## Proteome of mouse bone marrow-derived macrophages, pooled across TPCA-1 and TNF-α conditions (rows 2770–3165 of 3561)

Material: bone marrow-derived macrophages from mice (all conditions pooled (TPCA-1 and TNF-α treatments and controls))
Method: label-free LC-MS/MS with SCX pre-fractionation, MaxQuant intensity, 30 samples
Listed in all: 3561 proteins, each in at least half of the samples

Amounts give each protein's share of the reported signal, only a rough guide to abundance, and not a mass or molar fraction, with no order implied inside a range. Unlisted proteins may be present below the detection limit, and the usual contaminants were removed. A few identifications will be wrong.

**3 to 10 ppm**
Aak1
Abcf3
Abi3
Acaca
Acot8
Actr10
Adam10
Adam15
Adam8
Adap2
Add1
Aftph
Ahcyl1
Ak4
Akap10
Akap13
Aldh1l1
Amfr
Ano10
Ap2s1
Apaf1
Apobec1
Appl1
Appl2
Arfgap3
Arhgap4
Arl1
Arl11
Arl2
Arpc1a
Arpp19
Ascc3
Atad2b
Ate1
Atp6ap1
Atxn10
Atxn2
Atxn3
Auh
Bag3
Baiap2
Baz1a
Bcl10
Becn1
Bid
Blnk
Bloc1s4
Bmp2k
Bola1
Bop1
Borcs5
Brix1
Bzw2
C1qbp
C3
Camk2g
Cbfb
Cbx1
Cc2d1a
Ccdc124
Ccdc50
Cd40
Cd99
Cdk5
Cdk9
Cenpv
Cgas
Chkb
Chm
Chp1
Chtop
Ciapin1
Clcn7
Clip2
Clpb
Cluh
COA4
Commd4
Commd5
Cops7b
Coq5
Cox7a2l
Cpsf3
Cpsf4
Crlf2
Crlf3
Crot
Cryz
Ctps1
Ctso
Cul3
Cul4a
Cyp4v2
Cyria
Dad1
Daglb
Dcaf8
Dctn5
Ddx47
Ddx52
Dgkz
Dhrs7b
Dhx29
Dhx58
Dido1
Dlgap4
Dnajb14
Dnajc19
Dnmt3a
Dnttip2
Dok1
Dop1b
Drap1
Dtd2
Dtnbp1
Eif2b3
Eif4ebp1
Emc4
Emc6
Emg1
Eml4
Enoph1
Faf1
Fahd2a
Fam98a
Fblim1
Fgl2
Fkbp3
Fkbp5
Fmr1
Fyco1
Gab2
Gabpa
Gatad2a
Gatad2b
Gatd1
Gbp6
Gclc
Git1
Gk
Glipr2
Golga1
Golga7
Golph3
Golph3l
Gpx1
Gpx4
Grcc10
Gsk3a
Gss
Gstk1
Gtf2i
Gtpbp1
Heatr5b
Hectd3
Hexim1
Hpf1
Hpgds
Hspa13
Hspa2
Hspbp1
Htt
Igf1
Iigp1
Ints1
Ints12
IntS13
Ipo9
Irak4
Irf3
Isoc1
Itgb3
Iws1
Kif1b
Kpna1
Kpna2
Kpna4
Lacc1
Larp7
Lars2
Leo1
Lhpp
Lpcat3
Lsm14a
Luc7l3
Maco1
Map2k3
Marco
Mcm5
Mcm6
Mcts1
Mcu
Mecp2
Med24
Mff
Mgat2
Micos10
Micu1
Mindy2
Mipep
Mlycd
Mmab
Mmp12
Mocs1
Mri1
Mrpl16
Mrpl19
Mrpl23
Mrpl4
Mrpl40
Mrpl44
Mrps11
Mrps21
Mrps23
Mrps27
Mrps7
Mtch1
Mtmr6
Mtmr9
Mtor
Mtx2
Naa25
Nadk2
Nae1
Naip2
Ncoa5
Ncor2
Ndufb8
Nedd4l
Nif3l1
Nifk
Nol6
Nt5c
Nt5dc3
Nudt16
Nudt16l1
Nudt21
Ogfr
Osgep
Paf1
Paip1
Parp12
Parvb
Pdlim2
Pdlim4
Pds5a
Pds5b
Pelp1
Pex5
Pf4
Phip
Pikfyve
Pilrb2
Pip4k2b
Pip4k2c
Pip5k1c
Plcl2
Pld1
Plekha2
Plekhf2
Pofut1
Poldip3
Polr1c
Polr2d
Pou2f2
Ppif
Ppm1f
Ppme1
Ppp2r1b
Ppp4r3a
Prkch
Prpsap1
Prrc2a
Psme3
Ptp4a2/Ptp4a1
Pus1
Pwp1
Qrsl1
Rabggtb
Ranbp9
Raph1
Rars2
Rasa1
Rassf4
Rbm10
Rbm19
Rbm34
Rcn2
Rfc4
Rida
Rilpl1
Rnf20
Rnf7
Rnmt
Rpa1
Rptor
Rtn4ip1
Safb
Sars2
Sash1
Sdhaf2
Sec61a1/Sec61a2
Serpinb6b
Sf3b4
Sike1
Skic2
Skic8
Slamf7
Slc12a4
Slc15a4
Slc26a11
Slc38a10
Slc39a6
Slc4a1ap
Slc4a2
Smad2
Smap2
Speg
Srpk2/Srpk3
Srsf10
Ss18
Stap1
Stx17
Stxbp1
Supt6h
Taok1
Tax1bp1
Tbc1d13
Tbc1d2b
Tbc1d5
Tbce
Tfip11
Thyn1
Tlr8
Tor1a
Tra2a
Trappc13
Trappc9
Trim34a/Trim34b
Trim47
Trmt2a
Ttc7a
Tubg2/Tubg1
Uba5
Uba7
Ubash3b
Ube2q1/Ube2q2
Ube2r2
Ube3a
Ube4b
Ubqln1
Uqcc2
Use1
Utp6
Uvrag
Vamp4
Vps51
Vrk1
Washc4
Wdr3
Wdr33
Wdr44
Xpo7
Xrn1
Xrn2
Yars2
Ylpm1
Zdhhc13
Zeb2
Znf326
Znf622
Zw10

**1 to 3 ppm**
Ankrd13a
Ankzf1
Aqr
Cebpb
Ciao1
Clasp2
Dnajb1
Dnajc9
Fam76a
Gdap2
Heatr5a
Htatsf1
Kgd4
Kif2a
Mcrip1
Nnt
Psen2
Rrp7a
Rsad2
Selenof
Sipa1
Slc28a2
Tax1bp3
Tjp2